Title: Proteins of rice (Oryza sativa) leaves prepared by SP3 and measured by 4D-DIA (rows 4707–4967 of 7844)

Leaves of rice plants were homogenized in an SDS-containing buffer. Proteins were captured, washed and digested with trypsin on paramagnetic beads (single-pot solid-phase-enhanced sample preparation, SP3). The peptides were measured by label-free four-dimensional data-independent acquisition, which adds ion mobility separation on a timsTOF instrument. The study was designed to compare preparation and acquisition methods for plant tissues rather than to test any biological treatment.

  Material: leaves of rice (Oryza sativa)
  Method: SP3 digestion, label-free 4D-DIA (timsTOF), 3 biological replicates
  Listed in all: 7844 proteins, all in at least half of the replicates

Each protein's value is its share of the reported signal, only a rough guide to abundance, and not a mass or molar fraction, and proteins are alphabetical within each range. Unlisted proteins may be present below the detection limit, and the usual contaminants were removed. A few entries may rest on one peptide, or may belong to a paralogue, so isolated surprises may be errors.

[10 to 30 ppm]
  ABP1 (Auxin-binding protein)
  ACBP4 (Acyl-CoA-binding domain-containing protein 4)
  AMY1.1 (Alpha-amylase)
  APX6 (Probable L-ascorbate peroxidase 6, chloroplastic/mitochondrial)
  ARP9 (Actin-related protein 9)
  B1120F06.131 (Mitochondrial aspartate-glutamate carrier protein-like)
  B7E6H2 (cDNA clone:001-043-H09, full insert sequence)
  CCC1 (Cation-chloride cotransporter 1)
  CERK1 (Chitin elicitor receptor kinase 1)
  CESA7 (Cellulose synthase A catalytic subunit 7 [UDP-forming])
  Cht6 (Chitinase 6)
  CLA1 (1-deoxy-D-xylulose-5-phosphate synthase 1, chloroplastic)
  CPK12 (Calcium-dependent protein kinase 12)
  CYP74A3 (Allene oxide synthase 3)
  EXLA1 (Expansin-like A1)
  FTSH7 (ATP-dependent zinc metalloprotease FTSH 7, chloroplastic)
  GER5 (Germin-like protein 8-14)
  GI (Protein GIGANTEA)
  GNA1 (Glucosamine 6-phosphate N-acetyltransferase 1)
  HSP17.9A (17.9 kDa class I heat shock protein)
  IRL8 (Plant intracellular Ras-group-related LRR protein 8)
  IRX14 (Probable beta-1,4-xylosyltransferase IRX14)
  LOC_Os11g13720 (Expressed protein)
  LOC_Os12g10260 (HAT family dimerisation domain containing protein)
  LST8 (Target of rapamycin complex subunit LST8)
  MAN1 (Mannan endo-1,4-beta-mannosidase 1)
  MCM4 (DNA replication licensing factor MCM4)
  MFT1 (Protein MOTHER of FT and TFL1 homolog 1)
  NPR5 (BTB/POZ domain and ankyrin repeat-containing protein NPR5)
  OJ1131_E09.17 (Uncharacterized protein)
  OJ1202_E07.19 (Pumilio-like)
  OJ1301_C12.23 (Sorbitol transporter)
  OJ1316_A04.115 (Os07g0647500 protein)
  OJ1529_G03.6 (Receptor-like protein kinase)
  OJ1634_B10.106-1 (CobW protein)
  Os01g0116600 (Os01g0116600 protein)
  Os01g0118400 (Os01g0118400 protein)
  Os01g0140100 (Aspartic proteinase nepenthesin I)
  Os01g0158500 (arginine--tRNA ligase)
  Os01g0200400 (Os01g0200400 protein)
  Os01g0232800 (Glycosyltransferase family 92 protein)
  Os01g0251000 (Os01g0251000 protein)
  Os01g0337600 (Os01g0337600 protein)
  Os01g0375000 (Os01g0375000 protein)
  Os01g0510600 (Os01g0510600 protein)
  Os01g0510800 (Os01g0510800 protein)
  Os01g0524700 (Os01g0524700 protein)
  Os01g0607400 (LEUNIG)
  Os01g0652100 (Lustrin A-like)
  Os01g0687800 (L-gulonolactone oxidase)
  Os01g0716400 (Os01g0716400 protein)
  Os01g0758400 (Phosphatidate cytidylyltransferase)
  Os01g0771100 (Mitochondrial glycoprotein family protein-like)
  Os01g0859400 (Os01g0859400 protein)
  Os01g0872700 (5'-3' exoribonuclease)
  Os01g0897800 (Os01g0897800 protein)
  Os01g0918200 (Small ubiquitin-related modifier)
  Os01g0936800 (Os01g0936800 protein)
  Os01g0957200 (Os01g0957200 protein)
  Os02g0106800 (Os02g0106800 protein)
  Os02g0108400 (Os02g0108400 protein)
  Os02g0188000 (Glycosyltransferase)
  Os02g0200000 (Os02g0200000 protein)
  Os02g0205400 (Serine-threonine kinase receptor-associated protein)
  Os02g0255200 (Small ribosomal subunit protein uS8c)
  Os02g0285300 (DREPP2 protein)
  Os02g0550700 (Os02g0550700 protein)
  Os02g0624400 (Hexosyltransferase)
  Os02g0638400 (Os02g0638400 protein)
  Os02g0641800 (DEAD-box ATP-dependent RNA helicase 8)
  Os02g0715200 (NAD(P)-dependent cholesterol dehydrogenase)
  Os02g0802400 (Os02g0802400 protein)
  Os02g0829800 (Membrane-associated salt-inducible protein-like)
  Os03g0100200 (4a-hydroxytetrahydrobiopterin dehydratase)
  Os03g0106400 (Branched-chain-amino-acid aminotransferase)
  Os03g0118600 (Os03g0118600 protein)
  Os03g0127700 (Os03g0127700 protein)
  Os03g0151700 (Os03g0151700 protein)
  Os03g0163100 (Os03g0163100 protein)
  Os03g0183600 (alanine transaminase)
  Os03g0209600 (methionine--tRNA ligase)
  Os03g0266700 (Os03g0266700 protein)
  Os03g0300200 (Os03g0300200 protein)
  Os03g0336500 (Os03g0336500 protein)
  Os03g0643250 (Os03g0643250 protein)
  Os03g0699400 (Os03g0699400 protein)
  Os03g0710900 (Protein CASP)
  Os04g0175900 (Probable inactive methyltransferase Os04g0175900)
  Os04g0181100 (OSJNBa0027O01.6 protein)
  Os04g0261400 (OSJNBa0013A04.12 protein)
  Os04g0359700 (Os04g0359700 protein)
  Os04g0379600 (Os04g0379600 protein)
  Os04g0382200 (Exocyst subunit Exo70 family protein)
  Os04g0390700 (OSJNBa0055C08.3 protein)
  Os04g0479300 (Os04g0479300 protein)
  Os04g0480100 (Os04g0480100 protein)
  Os04g0525600 (ATP-dependent Clp protease proteolytic subunit)
  Os04g0527800 (OSJNBa0038O10.22 protein)
  Os04g0564700 (Os04g0564700 protein)
  Os04g0569300 (RHOMBOID-like protein)
  Os04g0595100 (OSJNba0093F12.3 protein)
  Os04g0599400 (Phospholipid scramblase)
  Os04g0601400 (OSJNBa0041A02.4 protein)
  Os04g0602500 (Pectin acetylesterase)
  Os04g0629000 (Os04g0629000 protein)
  Os04g0638100 (Os04g0638100 protein)
  Os04g0649900 (OSJNBb0059K02.7 protein)
  Os04g0665500 (Os04g0665500 protein)
  Os04g0692900 (Os04g0692900 protein)
  Os05g0121500 (50S ribosomal protein L10)
  Os05g0151000 (DNA-directed RNA polymerase subunit)
  Os05g0151300 (REF/SRPP-like protein Os05g0151300/LOC_Os05g05940)
  Os05g0490100 (60S ribosomal protein L30)
  Os05g0495600 (Calcium-transporting ATPase)
  Os05g0568000 (3-ketoacyl-CoA synthase)
  Os05g0573300 (CTP synthase)
  Os06g0105900 (Os06g0105900 protein)
  Os06g0150500 (Os06g0150500 protein)
  Os06g0204400 (Os06g0204400 protein)
  Os06g0332400 (Os06g0332400 protein)
  Os06g0558700 (polynucleotide adenylyltransferase)
  Os06g0593800 (Glycosyltransferase)
  Os06g0597600 (Os06g0597600 protein)
  Os06g0602700 (Os06g0602700 protein)
  Os06g0623600 (Cinnamoyl-CoA reductase)
  Os06g0650600 (Transmembrane 9 superfamily member)
  Os06g0663400 (Os06g0663400 protein)
  Os06g0695500 (Peroxidase)
  Os06g0698859 (C2H2 zinc-finger protein)
  Os07g0102400 (Os07g0102400 protein)
  Os07g0170100 (3-methyl-2-oxobutanoate dehydrogenase (2-methylpropanoyl-transferring))
  Os07g0211400 (protein-serine/threonine phosphatase)
  Os07g0456400 (Os07g0456400 protein)
  Os07g0503900 (Glycosyltransferase)
  Os07g0526400 (Chalcone synthase 1)
  Os07g0543300 (Beta-amylase)
  Os07g0581000 (Os07g0581000 protein)
  Os07g0613300 (Exportin-T)
  Os08g0250700 (ATP binding protein associated with cell differentiation Protein 1-4)
  Os08g0434100 (Os08g0434100 protein)
  Os08g0447300 (Os08g0447300 protein)
  Os08g0455700 (Exocyst subunit Exo70 family protein)
  Os08g0455800 (Os08g0455800 protein)
  Os08g0513300 (Os08g0513300 protein)
  Os08g0554400 (Os08g0554400 protein)
  Os09g0401600 (Os09g0401600 protein)
  Os09g0446200 (Os09g0446200 protein)
  Os09g0508300 (S-acyltransferase)
  Os09g0513200 (Os09g0513200 protein)
  Os09g0514900 (Os09g0514900 protein)
  Os09g0515500 (Translation initiation factor IF-2, mitochondrial)
  Os09g0535100 (Os09g0535100 protein)
  Os10g0113100 (Probable NAD(P)H-dependent oxidoreductase 2)
  Os10g0127700 (Os10g0127700 protein)
  Os10g0135600 (Os10g0135600 protein)
  Os10g0334500 (Dirigent protein)
  Os10g0370000 (Probable protein phosphatase 2C 71)
  Os10g0485000 (Os10g0485000 protein)
  Os10g0492300 (Os10g0492300 protein)
  Os10g0533200 (Os10g0533200 protein)
  Os11g0139500 (Os11g0139500 protein)
  Os11g0227200 (Os11g0227200 protein)
  Os11g0246600 (Os11g0246600 protein)
  Os11g0289700 (Os11g0289700 protein)
  Os11g0544700 (Os11g0544700 protein)
  Os11g0568600 (Os11g0568600 protein)
  Os11g0691100 (Os11g0691100 protein)
  Os12g0192500 (Probable thiamine biosynthetic bifunctional enzyme, chloroplastic)
  Os12g0226900 (Os12g0226900 protein)
  Os12g0403800 (Ribosomal RNA-processing protein 42)
  Os12g0559200 (Lipoxygenase)
  Os12g0566000 (Os12g0566000 protein)
  Os12g0630100 (Putative thaumatin-like protein mRNA)
  OSJNBa0006L06.28 (Os10g0466200 protein)
  OSJNBa0022C08.20 (Glycine rich protein)
  OSJNBa0025P13.15 (Putative alpha-L-arabinofuranosidase/beta-D-xylosidase isoenzyme ARA-I)
  OSJNBa0062E01.2 (L-ascorbate oxidase)
  OSJNBa0069E14.4 (Hydrogenase)
  OSJNBa0091P11.5 (Protein kinase domain-containing protein)
  OSJNBa0095N06.18 (Protein DETOXIFICATION)
  OSJNBb0007E22.16 (Aldo/keto reductase family protein)
  OSJNBb0028K20.3 (ARE1-like protein)
  OSJNBb0041B22.109 (Receptor-like serine/threonine-protein kinase)
  OSJNBb0070O09.4 (Os03g0681900 protein)
  OSJNBb0081B07.19 (Hsp70 binding protein)
  OsJ_00755 (phosphoribosylaminoimidazole carboxylase)
  OsJ_01003 (Glycosyltransferase family 92 protein)
  OsJ_01999 (Uncharacterized protein)
  OsJ_03085 (Cytidyltransferase-like domain-containing protein)
  OsJ_03086 (DNA 3'-5' helicase)
  OsJ_03938 (Uncharacterized protein)
  OsJ_04637 (non-specific serine/threonine protein kinase)
  OsJ_04681 (DUF255 domain-containing protein)
  OsJ_05106 (Uncharacterized protein)
  OsJ_05142 (AUGMIN subunit 4)
  OsJ_05342 (Nucleoporin-like protein)
  OsJ_05718 (LysM domain-containing protein)
  OsJ_07451 (tRNA (guanine(37)-N1)-methyltransferase)
  OsJ_07640 (CN hydrolase domain-containing protein)
  OsJ_08472 (PPIase cyclophilin-type domain-containing protein)
  OsJ_08508 (Uncharacterized protein)
  OsJ_08979 (Uncharacterized protein)
  OsJ_09050 (tRNA/rRNA methyltransferase SpoU type domain-containing protein)
  OsJ_09705 (Uncharacterized protein)
  OsJ_10297 (TOG domain-containing protein)
  OsJ_10656 (Uncharacterized protein)
  OsJ_10812 (ATP-dependent Clp protease proteolytic subunit)
  OsJ_11077 (SAP domain-containing protein)
  OsJ_11186 (beta-ketoacyl-[acyl-carrier-protein] synthase I)
  OsJ_13020 (4-coumarate--CoA ligase)
  OsJ_13867 (DNA-repair protein Xrcc1 N-terminal domain-containing protein)
  OsJ_14354 (chitinase)
  OsJ_14972 (Uncharacterized protein)
  OsJ_18237 (Uncharacterized protein)
  OsJ_19597 (glucose-6-phosphate 1-epimerase)
  OsJ_20670 (HVA22-like protein)
  OsJ_21610 (RRM domain-containing protein)
  OsJ_23484 (S1 motif domain-containing protein)
  OsJ_24219 (Uncharacterized protein)
  OsJ_24612 (Uncharacterized protein)
  OsJ_24885 (Uncharacterized protein)
  OsJ_26532 (Aldose reductase)
  OsJ_28250 (Peroxisomal ATPase PEX1)
  OsJ_28520 (Uncharacterized protein)
  OsJ_29218 (AUGMIN subunit 5)
  OsJ_29498 (Uncharacterized protein)
  OsJ_29514 (Exocyst subunit Exo70 family protein)
  OsJ_30621 (Uncharacterized protein)
  OsJ_32112 (Pectinesterase inhibitor domain-containing protein)
  OsJ_32215 (phospholipase D)
  OsJ_32525 (Uncharacterized protein)
  OsJ_32854 (Histone-binding protein RBBP4 N-terminal domain-containing protein)
  OsJ_33059 (BZIP domain-containing protein)
  OsJ_33306 (Transcriptional corepressor SEUSS)
  OsJ_34095 (No exine formation 1)
  OsJ_35979 (Sulfite oxidase)
  OsJ_36351 (Acyl carrier protein)
  OsJ_36467 (Bet v I/Major latex protein domain-containing protein)
  P0011H09.133 (Aleurone ribonuclease)
  P0021G06.129 (Os07g0250900 protein)
  P0409B11.21-2 (Beta-1,3-glucanase)
  P0434B04.2-1 (Os01g0147200 protein)
  P0434D08.32-1 (non-specific serine/threonine protein kinase)
  P0452F10.30-1 (Eukaryotic translation initiation factor 3 subunit L)
  P0470D12.109 (60S ribosome subunit biogenesis protein NIP7 homolog)
  P0477A12.34 (Ubiquinol-cytochrome c chaperone domain-containing protein)
  P0479H10.4-1 (Os06g0232000 protein)
  P0481E12.28-1 (Ankyrin-kinase)
  P0498E12.115 (Os08g0159100 protein)
  P0498E12.125 (AT-hook motif nuclear-localized protein)
  P0519B12.23-1 (Os02g0480900 protein)
  P0597G07.122 (protein-serine/threonine phosphatase)
  P0627E10.12-2 (PWWP domain protein-like)
  P0683C09.118 (Auxin-regulated protein-like)
  P0683F02.6-1 (protein-serine/threonine phosphatase)
  P0696F12.10 (Serine/threonine-specific protein kinase)
  PIK-2/PIKM2-TS/PIKS-2 (Disease resistance protein Pik-2)
  POLD1 (DNA polymerase delta catalytic subunit)
  RFC3 (Replication factor C subunit 3)
  RPL39B/RPL39C/RPL39A (Large ribosomal subunit protein eL39y)
  UGE-1 (UDP-glucose 4-epimerase 1)